**Gallus gallus Zinc finger Ran-binding domain-containing protein 2 (ZRANB2) [Q5ZLX5]**

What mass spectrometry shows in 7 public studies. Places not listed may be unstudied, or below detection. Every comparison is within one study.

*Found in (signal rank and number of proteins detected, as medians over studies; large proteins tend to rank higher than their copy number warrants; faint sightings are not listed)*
bursa of Fabricius (Gallus gallus with Reticuloendotheliosis virus); #1400 of 5600 (1 study)
brain; #2000 of 6300 (1 study)
DT40 cells; #2100 of 5100 (2 studies, 1800 to 2300)
liver; #3100 of 5300 (1 study)
midbrain; #3400 of 5800 (1 study)

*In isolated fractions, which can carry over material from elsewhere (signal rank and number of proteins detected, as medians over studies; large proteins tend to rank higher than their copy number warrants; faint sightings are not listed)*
DT40 cells, chromatin; #740 of 4200 (1 study)

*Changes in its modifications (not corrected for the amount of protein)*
S319 phosphorylation (Q5ZLX5): chicken embryos (blastoderm) | cold storage at 16 °C for 1 day vs fresh | 1.8× lower (n=3)
S319 phosphorylation (Q5ZLX5): chicken embryos (blastoderm) | diapause (cold storage at 16 °C for about a week) vs fresh | 1.4× lower (n=3)
S319 phosphorylation (Q5ZLX5): chicken embryos (blastoderm) | 4 h incubation at 37.8 °C vs diapause | 2.1× higher (n=3)